== Saccharomyces cerevisiae IRC15 (Increased recombination centers protein 15) ==

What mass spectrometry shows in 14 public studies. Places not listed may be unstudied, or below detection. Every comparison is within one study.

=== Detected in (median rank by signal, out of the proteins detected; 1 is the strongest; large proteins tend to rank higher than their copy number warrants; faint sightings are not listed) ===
- cultured cells — #1800 of 3800 (12 studies, middle half 1600 to 2300)

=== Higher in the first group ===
- wild-type Saccharomyces cerevisiae cells grown in SCD medium | rpn4 deletion vs wild type, both untreated | 1.6-fold (n=4)
- Saccharomyces cerevisiae cells | ethanol vs glucose as carbon source, wild type | quantified only in WT ethanol (n=4)

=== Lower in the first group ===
- Saccharomyces cerevisiae W303-derived yeast cells | atg13 pho81 double deletion vs wild type, both under phosphate starvation | 1.5-fold (n=3)
- Saccharomyces cerevisiae W303-derived yeast cells | atg13 pho81 double deletion vs wild type, both under nitrogen starvation | 1.8-fold (n=3)